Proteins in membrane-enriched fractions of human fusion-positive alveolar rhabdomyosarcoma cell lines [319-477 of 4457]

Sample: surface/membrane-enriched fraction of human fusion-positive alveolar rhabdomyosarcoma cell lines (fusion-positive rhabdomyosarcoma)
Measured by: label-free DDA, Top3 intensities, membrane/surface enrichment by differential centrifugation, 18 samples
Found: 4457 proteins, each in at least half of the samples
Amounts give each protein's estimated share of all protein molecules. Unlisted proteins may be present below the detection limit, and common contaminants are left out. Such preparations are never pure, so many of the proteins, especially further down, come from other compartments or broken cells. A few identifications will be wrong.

COPB1 (Coatomer subunit beta) [P53618]	0.044%, usual location: cytoplasm and Golgi
TM9SF2 (Transmembrane 9 superfamily member 2) [Q99805]	0.044%, usual location: endosome membrane and Golgi
SLC1A5 (Neutral amino acid transporter B(0)) [Q15758]	0.044%, usual location: cell membrane and melanosome
XRCC5 (X-ray repair cross-complementing protein 5) [P13010]	0.044%, usual location: nucleus and nucleolus
FXR1 (RNA-binding protein FXR1) [P51114]	0.043%, usual location: cytoplasm and cytoplasmic ribonucleoprotein granule
ATP6V1A (V-type proton ATPase catalytic subunit A) [P38606]	0.043%, usual location: cytoplasm and cytosol
HADHB (Trifunctional enzyme subunit beta, mitochondrial) [P55084]	0.043%, usual location: mitochondrion and endoplasmic reticulum
SF3B3 (Splicing factor 3B subunit 3) [Q15393]	0.042%, usual location: nucleus
HSD17B12 (Very-long-chain 3-oxoacyl-CoA reductase) [Q53GQ0]	0.042%, usual location: endoplasmic reticulum
XRCC6 (X-ray repair cross-complementing protein 6) [P12956]	0.042%, usual location: nucleus and chromosome
RPL34 (Large ribosomal subunit protein eL34) [P49207]	0.042%, usual location: cytoplasm and cytosol
PYGB (Glycogen phosphorylase, brain form) [P11216]	0.042%, detected in 17 of 18
RAB18 (Ras-related protein Rab-18) [Q9NP72]	0.042%, usual location: endoplasmic reticulum and Golgi
SSR1 (Translocon-associated protein subunit alpha) [P43307]	0.042%, usual location: endoplasmic reticulum
PRPF8 (Pre-mRNA-processing-splicing factor 8) [Q6P2Q9]	0.042%, usual location: nucleus
NSF (Vesicle-fusing ATPase) [P46459]	0.042%, usual location: cytoplasm
TOMM70 (Mitochondrial import receptor subunit TOM70) [O94826]	0.042%, usual location: mitochondrion
H2BC21/H2BC3/H2BC17 (Histone H2B type 2-E) [Q16778]	0.042%, usual location: nucleus and chromosome
MAGED2 (Melanoma-associated antigen D2) [Q9UNF1]	0.042%
FARSA (Phenylalanine--tRNA ligase alpha subunit) [Q9Y285]	0.042%, usual location: cytoplasm
RBM39 (RNA-binding protein 39) [Q14498]	0.042%, usual location: nucleus
YWHAE (14-3-3 protein epsilon) [P62258]	0.042%, usual location: nucleus and cytoplasm
EIF3B (Eukaryotic translation initiation factor 3 subunit B) [P55884]	0.042%, usual location: cytoplasm and stress granule
NAP1L4 (Nucleosome assembly protein 1-like 4) [Q99733]	0.041%, usual location: nucleus and cytoplasm
CALM3/CALM2/CALM1 (Calmodulin-3) [P0DP25]	0.041%, usual location: cytoplasm and cytoskeleton
HNRNPAB (Heterogeneous nuclear ribonucleoprotein A/B) [Q99729]	0.041%, usual location: nucleus and cytoplasm
ST13/ST13P5 (Hsc70-interacting protein) [P50502]	0.041%, usual location: cytoplasm
CTNNA1 (Catenin alpha-1) [P35221]	0.041%, usual location: cytoplasm and cytoskeleton
TMX2 (Thioredoxin-related transmembrane protein 2) [Q9Y320]	0.041%, usual location: endoplasmic reticulum and mitochondrion
RPL23A (Large ribosomal subunit protein uL23) [P62750]	0.041%, usual location: cytoplasm and nucleus
RPL35A (Large ribosomal subunit protein eL33) [P18077]	0.04%, usual location: cytoplasm
PGRMC1 (Membrane-associated progesterone receptor component 1) [O00264]	0.04%, usual location: microsome membrane and smooth endoplasmic reticulum membrane
DHX15 (ATP-dependent RNA helicase DHX15) [O43143]	0.04%, usual location: nucleus and nucleolus
SEC24C (Protein transport protein Sec24C) [P53992]	0.04%, usual location: cytoplasmic vesicle and copii-coated vesicle membrane
G3BP1 (Ras GTPase-activating protein-binding protein 1) [Q13283]	0.04%, usual location: cytoplasm and cytosol
MCM4 (DNA replication licensing factor MCM4) [P33991]	0.04%, usual location: nucleus and chromosome
RPL15 (Large ribosomal subunit protein eL15) [P61313]	0.04%, usual location: cytoplasm
CCT7 (T-complex protein 1 subunit eta) [Q99832]	0.04%, usual location: cytoplasm
LGALS1 (Galectin-1) [P09382]	0.039%, usual location: secreted and extracellular space
FAF2 (FAS-associated factor 2) [Q96CS3]	0.039%, usual location: cytoplasm and lipid droplet
PDCD6 (Programmed cell death protein 6) [O75340]	0.039%, usual location: endoplasmic reticulum and cytoplasmic vesicle
PA2G4 (Proliferation-associated protein 2G4) [Q9UQ80]	0.039%, usual location: cytoplasm and nucleus
EIF3H (Eukaryotic translation initiation factor 3 subunit H) [O15372]	0.039%, usual location: cytoplasm
SEC13 (Protein SEC13 homolog) [P55735]	0.039%, usual location: cytoplasmic vesicle and copii-coated vesicle membrane
SRRT (Serrate RNA effector molecule homolog) [Q9BXP5]	0.039%, usual location: nucleus and nucleoplasm
RPS26 (Small ribosomal subunit protein eS26) [P62854]	0.039%, usual location: cytoplasm and cytosol
KPNA2 (Importin subunit alpha-1) [P52292]	0.038%, usual location: cytoplasm and nucleus
TMEM33 (Transmembrane protein 33) [P57088]	0.038%, usual location: endoplasmic reticulum and melanosome
ARL8B (ADP-ribosylation factor-like protein 8B) [Q9NVJ2]	0.038%, usual location: late endosome membrane and lysosome
CAD (Multifunctional protein CAD) [P27708]	0.038%, usual location: cytoplasm and nucleus
G3BP2 (Ras GTPase-activating protein-binding protein 2) [Q9UN86]	0.038%, usual location: cytoplasm and stress granule
RPS15A (Small ribosomal subunit protein uS8) [P62244]	0.038%, usual location: cytoplasm and nucleus
CPNE3 (Copine-3) [O75131]	0.037%, usual location: nucleus and cytoplasm
GOLIM4 (Golgi integral membrane protein 4) [O00461]	0.037%, usual location: Golgi and endosome membrane
PABPN1 (Polyadenylate-binding protein 2) [Q86U42]	0.037%, usual location: nucleus and cytoplasm
HACD3 (Very-long-chain (3R)-3-hydroxyacyl-CoA dehydratase 3) [Q9P035]	0.037%, usual location: endoplasmic reticulum
HNRNPUL1 (Heterogeneous nuclear ribonucleoprotein U-like protein 1) [Q9BUJ2]	0.037%, usual location: nucleus
MLEC (Malectin) [Q14165]	0.037%, usual location: endoplasmic reticulum
ATP5PO (ATP synthase peripheral stalk subunit OSCP, mitochondrial) [P48047]	0.037%, usual location: mitochondrion
FDFT1 (Squalene synthase) [P37268]	0.037%, usual location: endoplasmic reticulum
RAB11B/RAB11A (Ras-related protein Rab-11B) [Q15907]	0.036%, usual location: recycling endosome membrane and cytoplasmic vesicle
SNRPB (Small nuclear ribonucleoprotein-associated proteins B and B') [P14678]	0.036%, usual location: cytoplasm and cytosol
TTYH3 (Protein tweety homolog 3) [Q9C0H2]	0.036%, usual location: cell membrane
CCT5 (T-complex protein 1 subunit epsilon) [P48643]	0.036%, usual location: cytoplasm and cytoskeleton
NAPA (Alpha-soluble NSF attachment protein) [P54920]	0.036%, usual location: cell membrane
H1-2 (Histone H1.2) [P16403]	0.036%, usual location: nucleus and chromosome
CTNND1 (Catenin delta-1) [O60716]	0.035%, usual location: cell junction and adherens junction
VAT1 (Synaptic vesicle membrane protein VAT-1 homolog) [Q99536]	0.035%, usual location: cytoplasm and mitochondrion
P4HB (Protein disulfide-isomerase) [P07237]	0.035%, usual location: endoplasmic reticulum and melanosome
VAPA (Vesicle-associated membrane protein-associated protein A) [Q9P0L0]	0.035%, usual location: endoplasmic reticulum and cell membrane
CYC1 (Cytochrome c1, heme protein, mitochondrial) [P08574]	0.035%, usual location: mitochondrion
RSL1D1 (Ribosomal L1 domain-containing protein 1) [O76021]	0.034%, usual location: nucleus and nucleolus
NOP56 (Nucleolar protein 56) [O00567]	0.034%, usual location: nucleus and nucleolus
RAB10 (Ras-related protein Rab-10) [P61026]	0.034%, usual location: cytoplasmic vesicle membrane and Golgi
RPL32 (Large ribosomal subunit protein eL32) [P62910]	0.034%, usual location: cytoplasm
MCM5 (DNA replication licensing factor MCM5) [P33992]	0.034%, usual location: nucleus and chromosome
GNAI3 (Guanine nucleotide-binding protein G(i) subunit alpha-3) [P08754]	0.034%, usual location: cytoplasm and cell membrane
TUBB2A (Tubulin beta-2A chain) [Q13885]	0.034%, usual location: cytoplasm and cytoskeleton
H3-7 (Histone H3-7) [Q5TEC6]	0.034%, usual location: nucleus and chromosome
PRRC1 (Protein PRRC1) [Q96M27]	0.034%, usual location: Golgi and cytoplasm
NPM3 (Nucleoplasmin-3) [O75607]	0.034%, usual location: nucleus and nucleolus
EIF3M (Eukaryotic translation initiation factor 3 subunit M) [Q7L2H7]	0.034%, usual location: cytoplasm
ANXA11 (Annexin A11) [P50995]	0.034%, detected in 17 of 18, usual location: cytoplasm and melanosome
SLC25A24 (Mitochondrial adenyl nucleotide antiporter SLC25A24) [Q6NUK1]	0.034%, usual location: mitochondrion
ERLIN2 (Erlin-2) [O94905]	0.034%, usual location: endoplasmic reticulum
ATL2 (Atlastin-2) [Q8NHH9]	0.033%, usual location: endoplasmic reticulum
HMOX2 (Heme oxygenase 2) [P30519]	0.033%, usual location: microsome membrane and endoplasmic reticulum
RPS27 (Small ribosomal subunit protein eS27) [P42677]	0.033%, usual location: cytoplasm and nucleus
EIF3G (Eukaryotic translation initiation factor 3 subunit G) [O75821]	0.033%, detected in 17 of 18, usual location: cytoplasm and nucleus
TMX3 (Protein disulfide-isomerase TMX3) [Q96JJ7]	0.033%, usual location: endoplasmic reticulum
COPG1 (Coatomer subunit gamma-1) [Q9Y678]	0.033%, usual location: cytoplasm and Golgi
RBM4 (RNA-binding protein 4) [Q9BWF3]	0.033%, usual location: nucleus and nucleolus
LUC7L2/FMC1 (Putative RNA-binding protein Luc7-like 2) [Q9Y383]	0.033%, usual location: nucleus and nucleoplasm
MYO1C (Unconventional myosin-Ic) [O00159]	0.033%, usual location: cytoplasm and nucleus
H1-4 (Histone H1.4) [P10412]	0.033%, usual location: nucleus and chromosome
EEF1D (Elongation factor 1-delta) [P29692]	0.033%, usual location: nucleus
NUDT21 (Cleavage and polyadenylation specificity factor subunit 5) [O43809]	0.033%, usual location: nucleus and cytoplasm
VAMP3 (Vesicle-associated membrane protein 3) [Q15836]	0.033%, usual location: early endosome membrane and recycling endosome membrane
GNL3 (Guanine nucleotide-binding protein-like 3) [Q9BVP2]	0.033%, usual location: nucleus and nucleolus
SPTLC1 (Serine palmitoyltransferase 1) [O15269]	0.032%, usual location: endoplasmic reticulum
SNRPA1 (U2 small nuclear ribonucleoprotein A') [P09661]	0.032%, usual location: nucleus
UQCRC2 (Cytochrome b-c1 complex subunit 2, mitochondrial) [P22695]	0.032%, usual location: mitochondrion
RPS23 (Small ribosomal subunit protein uS12) [P62266]	0.032%, usual location: cytoplasm and cytosol
EEF2 (Elongation factor 2) [P13639]	0.032%, usual location: cytoplasm and nucleus
MYO1B (Unconventional myosin-Ib) [O43795]	0.032%
EWSR1 (RNA-binding protein EWS) [Q01844]	0.032%, detected in 15 of 18, usual location: nucleus and cytoplasm
ABCB6 (ATP-binding cassette sub-family B member 6) [Q9NP58]	0.032%, usual location: cell membrane and mitochondrion
LAMP2 (Lysosome-associated membrane glycoprotein 2) [P13473]	0.032%, usual location: lysosome and endosome membrane
MARCKSL1 (MARCKS-related protein) [P49006]	0.031%, usual location: cytoplasm and cytoskeleton
VCP (Transitional endoplasmic reticulum ATPase) [P55072]	0.031%, usual location: cytoplasm and cytosol
CTNNB1 (Catenin beta-1) [P35222]	0.031%, usual location: cytoplasm and nucleus
ILVBL (2-hydroxyacyl-CoA lyase 2) [A1L0T0]	0.031%, usual location: endoplasmic reticulum
PLXNB2 (Plexin-B2) [O15031]	0.031%, usual location: cell membrane
SYPL1 (Synaptophysin-like protein 1) [Q16563]	0.031%, usual location: cytoplasmic vesicle membrane and melanosome
RALA (Ras-related protein Ral-A) [P11233]	0.031%, usual location: cell membrane and cleavage furrow
MCAM (Cell surface glycoprotein MUC18) [P43121]	0.031%, usual location: membrane
SART3 (Spliceosome associated factor 3, U4/U6 recycling protein) [Q15020]	0.031%, usual location: nucleus and nucleoplasm
HS2ST1 (Heparan sulfate 2-O-sulfotransferase 1) [Q7LGA3]	0.031%, usual location: Golgi
CHTOP (Chromatin target of PRMT1 protein) [Q9Y3Y2]	0.031%, usual location: nucleus and nucleolus
EMD (Emerin) [P50402]	0.03%, usual location: nucleus
GTPBP4 (GTP-binding protein 4) [Q9BZE4]	0.03%, usual location: nucleus and nucleolus
EIF3K (Eukaryotic translation initiation factor 3 subunit K) [Q9UBQ5]	0.03%, usual location: nucleus and cytoplasm
NPTN (Neuroplastin) [Q9Y639]	0.03%, usual location: cell membrane and postsynaptic density
TOMM22 (Mitochondrial import receptor subunit TOM22 homolog) [Q9NS69]	0.03%, usual location: mitochondrion
FADS2 (Acyl-CoA 6-desaturase) [O95864]	0.03%, detected in 12 of 18, usual location: endoplasmic reticulum
NCLN (BOS complex subunit NCLN) [Q969V3]	0.03%, usual location: endoplasmic reticulum
DDX19A (ATP-dependent RNA helicase DDX19A) [Q9NUU7]	0.03%, usual location: cytoplasm and nucleus
SRPRA (Signal recognition particle receptor subunit alpha) [P08240]	0.03%, usual location: endoplasmic reticulum
NUP107 (Nuclear pore complex protein Nup107) [P57740]	0.03%, usual location: nucleus and nuclear pore complex
JSRP1 (Junctional sarcoplasmic reticulum protein 1) [Q96MG2]	0.03%, usual location: sarcoplasmic reticulum membrane and endoplasmic reticulum
KTN1 (Kinectin) [Q86UP2]	0.03%, usual location: endoplasmic reticulum
RDH11 (Retinol dehydrogenase 11) [Q8TC12]	0.03%, usual location: endoplasmic reticulum
FBL (rRNA 2'-O-methyltransferase fibrillarin) [P22087]	0.03%, usual location: nucleus and nucleolus
RPL22 (Large ribosomal subunit protein eL22) [P35268]	0.03%, usual location: cytoplasm
MOGS (Mannosyl-oligosaccharide glucosidase) [Q13724]	0.03%, usual location: endoplasmic reticulum
SPCS2 (Signal peptidase complex subunit 2) [Q15005]	0.03%, usual location: endoplasmic reticulum
EIF3I (Eukaryotic translation initiation factor 3 subunit I) [Q13347]	0.03%, usual location: cytoplasm
PI4K2A (Phosphatidylinositol 4-kinase type 2-alpha) [Q9BTU6]	0.029%, usual location: Golgi and membrane raft
NCAPD2 (Condensin complex subunit 1) [Q15021]	0.029%, usual location: nucleus and cytoplasm
JAM3 (Junctional adhesion molecule C) [Q9BX67]	0.029%, usual location: cell membrane and cell junction
RPS12 (Small ribosomal subunit protein eS12) [P25398]	0.029%, usual location: cytoplasm and nucleus
DHCR7 (7-dehydrocholesterol reductase) [Q9UBM7]	0.029%, usual location: endoplasmic reticulum
CALR (Calreticulin) [P27797]	0.029%, usual location: endoplasmic reticulum and cytoplasm
SMC3 (Structural maintenance of chromosomes protein 3) [Q9UQE7]	0.029%, usual location: nucleus and chromosome
CAND1 (Cullin-associated NEDD8-dissociated protein 1) [Q86VP6]	0.029%, usual location: cytoplasm and nucleus
MCM2 (DNA replication licensing factor MCM2) [P49736]	0.029%, usual location: nucleus and chromosome
SSR3 (Translocon-associated protein subunit gamma) [Q9UNL2]	0.029%, usual location: endoplasmic reticulum
LETM1 (Mitochondrial proton/calcium exchanger protein) [O95202]	0.029%, usual location: mitochondrion
SET (Protein SET) [Q01105]	0.029%, detected in 17 of 18, usual location: cytoplasm and cytosol
SLC25A11 (Mitochondrial 2-oxoglutarate/malate carrier protein) [Q02978]	0.029%, usual location: mitochondrion
SMC4 (Structural maintenance of chromosomes protein 4) [Q9NTJ3]	0.028%, usual location: nucleus and cytoplasm
PTBP3 (Polypyrimidine tract-binding protein 3) [O95758]	0.028%
TAF15 (TATA-binding protein-associated factor 2N) [Q92804]	0.028%, detected in 15 of 18, usual location: nucleus and cytoplasm
RTN3 (Reticulon-3) [O95197]	0.028%, usual location: endoplasmic reticulum and Golgi
SAR1A (Small COPII coat GTPase SAR1A) [Q9NR31]	0.028%, usual location: endoplasmic reticulum and Golgi
DAD1 (Dolichyl-diphosphooligosaccharide--protein glycosyltransferase subunit DAD1) [P61803]	0.028%, usual location: endoplasmic reticulum
CCDC47 (PAT complex subunit CCDC47) [Q96A33]	0.028%, usual location: endoplasmic reticulum and rough endoplasmic reticulum membrane
COPS3 (COP9 signalosome complex subunit 3) [Q9UNS2]	0.028%, usual location: cytoplasm and nucleus
ACTB (Actin, cytoplasmic 1) [P60709]	0.028%, usual location: cytoplasm and cytoskeleton